Proteins in the intermediate size-exclusion fraction of human liver mitochondrial soluble lysate (1 to 239 of 478)

Soluble proteins released from detergent-lysed human liver mitochondria were separated by size-exclusion chromatography. This is the second of three peaks, which spans native assemblies of about 150 to 250 kDa and partly overlaps the first peak. Cryo-EM of this fraction gave structures of several acyl-CoA dehydrogenases, catalase and ALDH2.

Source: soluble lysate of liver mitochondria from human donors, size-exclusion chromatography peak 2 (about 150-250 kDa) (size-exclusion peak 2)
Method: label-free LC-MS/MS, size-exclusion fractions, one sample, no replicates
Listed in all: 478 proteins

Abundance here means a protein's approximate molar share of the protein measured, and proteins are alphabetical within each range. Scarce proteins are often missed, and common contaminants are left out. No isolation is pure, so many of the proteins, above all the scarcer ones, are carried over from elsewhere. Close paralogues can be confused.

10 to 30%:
ACAA2: annotated in: mitochondrion; ALDH2: annotated in: mitochondrion; ECHS1: annotated in: mitochondrion.

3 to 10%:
ACADS: annotated in: mitochondrion; CPS1: annotated in: mitochondrion and nucleus; ECH1: annotated in: mitochondrion and peroxisome.

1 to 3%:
ACADM: annotated in: mitochondrion; ACAT1: annotated in: mitochondrion; ALDH1B1: annotated in: mitochondrion; ALDH5A1: annotated in: mitochondrion; ALDOB: annotated in: cytoplasm and cytosol; CAT: annotated in: peroxisome; ECHDC2: annotated in: mitochondrion; FH: annotated in: mitochondrion and cytoplasm; HAO1: annotated in: peroxisome; HIBADH: annotated in: mitochondrion; HSPE1: annotated in: mitochondrion; HTRA2: annotated in: mitochondrion and endoplasmic reticulum; IVD: annotated in: mitochondrion.

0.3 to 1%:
ACADSB: annotated in: mitochondrion; ALDH1A1: annotated in: cytoplasm and cytosol; ALDH6A1: annotated in: mitochondrion; ALDH7A1: annotated in: cytoplasm and cytosol; ALDH9A1: annotated in: cytoplasm and cytosol; CES1: annotated in: endoplasmic reticulum and cytoplasm; GLUD1: annotated in: mitochondrion and endoplasmic reticulum; HSD17B10: annotated in: mitochondrion.
HSPA9: annotated in: mitochondrion and nucleus; HSPD1: annotated in: mitochondrion.

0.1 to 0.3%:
ACADL: annotated in: mitochondrion; ACOX1: annotated in: peroxisome; BCKDHA: annotated in: mitochondrion; BCKDHB: annotated in: mitochondrion; BHMT: annotated in: cytoplasm and cytosol; C1QBP: annotated in: mitochondrion and nucleus; DCXR: annotated in: membrane; DECR1: annotated in: mitochondrion; DLD: annotated in: mitochondrion and nucleus; FBP1; GAPDH: annotated in: cytoplasm and cytosol; GATM: annotated in: mitochondrion and cytoplasm.
GLDC: annotated in: mitochondrion; GPX1: annotated in: cytoplasm and mitochondrion; GRPEL1: annotated in: mitochondrion; HADH: annotated in: mitochondrion; HMGCS2: annotated in: mitochondrion; HNRNPR: annotated in: nucleus and microsome; HSPA5: annotated in: endoplasmic reticulum and melanosome; HSPA8: annotated in: cytoplasm and melanosome; MMUT: annotated in: mitochondrion and cytoplasm; NPM1: annotated in: nucleus and nucleolus; OTC: annotated in: mitochondrion; P4HB: annotated in: endoplasmic reticulum and melanosome.
PC: annotated in: mitochondrion; PRDX3: annotated in: mitochondrion and cytoplasm; RPLP1; SCP2: annotated in: peroxisome and cytoplasm; SHMT2: annotated in: mitochondrion and cytoplasm; SNU13: annotated in: nucleus and nucleolus; SOD2: annotated in: mitochondrion; SUOX: annotated in: mitochondrion; TIMM13: annotated in: mitochondrion; TXNRD2: annotated in: mitochondrion; VIM: annotated in: cytoplasm and cytoskeleton.

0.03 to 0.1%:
ABAT: annotated in: mitochondrion; ACOX2: annotated in: peroxisome; AIFM1: annotated in: mitochondrion and cytoplasm; ALDH4A1: annotated in: mitochondrion; ARSA: annotated in: endoplasmic reticulum and lysosome; ASS1: annotated in: cytoplasm and cytosol; ATP5F1B: annotated in: mitochondrion; CRYZ: annotated in: cytoplasm; CTSC: annotated in: lysosome; CTSD: annotated in: lysosome and melanosome; DBT: annotated in: mitochondrion; DHRS4: annotated in: peroxisome and nucleus.
DMGDH: annotated in: mitochondrion; ECHDC3: annotated in: mitochondrion; ECI1: annotated in: mitochondrion; ENO1: annotated in: cytoplasm and cell membrane; EPHX2: annotated in: cytoplasm and peroxisome; ETFA: annotated in: mitochondrion; ETFB: annotated in: mitochondrion; GCDH: annotated in: mitochondrion; GLS2: annotated in: mitochondrion; GNMT: annotated in: cytoplasm; GOT2: annotated in: mitochondrion and cell membrane; GRHPR.
GSR: annotated in: mitochondrion and cytoplasm; HBB; HEXB: annotated in: lysosome and cytoplasmic vesicle; HMGCL: annotated in: mitochondrion and peroxisome; HSD17B4: annotated in: peroxisome; HSD17B8: annotated in: mitochondrion; HSPA1B/HSPA1A: annotated in: cytoplasm and cytoskeleton; IARS2: annotated in: mitochondrion; IGHG1: annotated in: secreted and cell membrane; IGKC: annotated in: secreted and cell membrane; IGLC3/IGLC2: annotated in: secreted and cell membrane; KRT18: annotated in: nucleus and cytoplasm.
LAP3: annotated in: cytoplasm; LMNA: annotated in: nucleus and nucleoplasm; MCCC2: annotated in: mitochondrion; MDH2: annotated in: mitochondrion; NADK2: annotated in: mitochondrion; NDUFA2: annotated in: mitochondrion; NIPSNAP3A: annotated in: cytoplasm and cytosol; OGDH: annotated in: mitochondrion and nucleus; PCK2: annotated in: mitochondrion; PPA2: annotated in: mitochondrion; RPL5: annotated in: cytoplasm and nucleus; RPLP2.
SLIRP: annotated in: mitochondrion and nucleus; SNRPD1: annotated in: cytoplasm and cytosol; SORD: annotated in: mitochondrion and cell projection; SUCLG2: annotated in: mitochondrion; TIMM8A: annotated in: mitochondrion; TKFC; TPM3; VCL: annotated in: cell membrane and cell junction.

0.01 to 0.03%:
AASS: annotated in: mitochondrion; ACAA1: annotated in: peroxisome; ACAD8: annotated in: mitochondrion; ACADVL: annotated in: mitochondrion; ACO2: annotated in: mitochondrion; ACSM2A: annotated in: mitochondrion; ADH1B: annotated in: cytoplasm; AGXT: annotated in: peroxisome; AHCY: annotated in: cytoplasm and melanosome; ALDH18A1: annotated in: mitochondrion; ALDOA: annotated in: cytoplasm and myofibril.
ALDOC; ATP5F1A: annotated in: mitochondrion and cell membrane; BHMT2; CALR: annotated in: endoplasmic reticulum and cytoplasm; CBR4: annotated in: mitochondrion; CBX3: annotated in: nucleus; CLPP: annotated in: mitochondrion; CLYBL: annotated in: mitochondrion; CNDP2: annotated in: cytoplasm; DEFA3/DEFA1: annotated in: secreted; DHTKD1: annotated in: mitochondrion.
DIABLO: annotated in: mitochondrion and cytoplasm; DPYS; ECI2: annotated in: mitochondrion and peroxisome; GLYAT: annotated in: mitochondrion; GPD1: annotated in: cytoplasm; HACL1: annotated in: peroxisome; HAGH: annotated in: mitochondrion and cytoplasm; HP: annotated in: secreted; HSDL2: annotated in: peroxisome and mitochondrion; HSPA6/HSPA7; IDH2: annotated in: mitochondrion.
ISOC2: annotated in: cytoplasm and nucleus; KGD4: annotated in: mitochondrion; LDHB: annotated in: cytoplasm and mitochondrion; LRPPRC: annotated in: mitochondrion and nucleus; LUM: annotated in: secreted and extracellular space; ME2: annotated in: mitochondrion; MFAP4: annotated in: secreted and extracellular space; MTTP: annotated in: endoplasmic reticulum and Golgi; NIT1: annotated in: mitochondrion and cytoplasm; NONO: annotated in: nucleus and nucleolus; PDHB: annotated in: mitochondrion.
PDHX: annotated in: mitochondrion; PDIA4: annotated in: endoplasmic reticulum and melanosome; PECR: annotated in: peroxisome; QPRT; RPL12: annotated in: cytoplasm; RPL22: annotated in: cytoplasm; SARDH: annotated in: mitochondrion; SARS2: annotated in: mitochondrion; SFPQ: annotated in: nucleus and cytoplasm; SHMT1: annotated in: cytoplasm; SNRPD2: annotated in: cytoplasm and cytosol.
SNRPD3: annotated in: cytoplasm and cytosol; SNRPE: annotated in: cytoplasm and cytosol; SNRPF: annotated in: cytoplasm and cytosol; SUCLG1: annotated in: mitochondrion; TIMM8B: annotated in: mitochondrion; TST: annotated in: mitochondrion; YWHAB: annotated in: cytoplasm and melanosome; YWHAE: annotated in: nucleus and cytoplasm; YWHAG: annotated in: cytoplasm and cytosol.

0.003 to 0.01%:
AADAT: annotated in: mitochondrion; ADHFE1: annotated in: mitochondrion; AOX1: annotated in: cytoplasm; ASL; BAAT: annotated in: cytoplasm and cytosol; BASP1: annotated in: cell membrane and cell projection; CALM3/CALM2/CALM1: annotated in: cytoplasm and cytoskeleton; CAP1: annotated in: cell membrane; CKB: annotated in: cytoplasm and cytosol; CMAS: annotated in: nucleus; COPE: annotated in: cytoplasm and Golgi; COQ8A: annotated in: mitochondrion; CTH: annotated in: cytoplasm; CTNNA1: annotated in: cytoplasm and cytoskeleton; EEF1D: annotated in: nucleus; ENO2: annotated in: cytoplasm and cell membrane; FBXO2: annotated in: cytoplasm and microsome membrane.
GSTK1: annotated in: peroxisome; HADHA: annotated in: mitochondrion; HADHB: annotated in: mitochondrion and endoplasmic reticulum; HDHD5; HEXA: annotated in: lysosome; HGD; HSP90B1: annotated in: endoplasmic reticulum and sarcoplasmic reticulum lumen; HSPB1: annotated in: cytoplasm and nucleus; IGHA1: annotated in: secreted and cell membrane; ISOC1; KPNB1: annotated in: cytoplasm and nucleus; LDHA: annotated in: cytoplasm; MMAB: annotated in: mitochondrion; NCL: annotated in: nucleus and nucleolus; NDUFS1: annotated in: mitochondrion; NDUFV2: annotated in: mitochondrion; NOP56: annotated in: nucleus and nucleolus.
NUP62: annotated in: nucleus and nuclear pore complex; OGDHL: annotated in: mitochondrion; PDHA1: annotated in: mitochondrion; PMPCA: annotated in: mitochondrion; PMPCB: annotated in: mitochondrion; PRKCSH: annotated in: endoplasmic reticulum; PSME1; PTEN: annotated in: cytoplasm and nucleus; PYGL: annotated in: cytoplasm and cytosol; RPL10A: annotated in: cytoplasm; RPL11: annotated in: nucleus and nucleolus; RPL30: annotated in: cytoplasm; RPLP0/RPLP0P6: annotated in: nucleus and cytoplasm; RRS1: annotated in: nucleus and nucleolus; SDHA: annotated in: mitochondrion; SLC39A14: annotated in: cell membrane and apical cell membrane; SND1: annotated in: cytoplasm and nucleus.
SSBP1: annotated in: mitochondrion; TGM2: annotated in: cytoplasm and cytosol; TOMM70: annotated in: mitochondrion; TXN: annotated in: nucleus and cytoplasm.

Enzymes of mitochondrial fatty acid beta-oxidation dominate the top, among them enoyl-CoA hydratase (ECHS1), 3-ketoacyl-CoA thiolase (ACAA2) and short- and medium-chain acyl-CoA dehydrogenases (ACADS, ACADM). Several aldehyde dehydrogenases are also present, fitting the size of their tetramers. The peroxisomal enzymes catalase and HAO1 show that the organelle preparation also contained peroxisomes.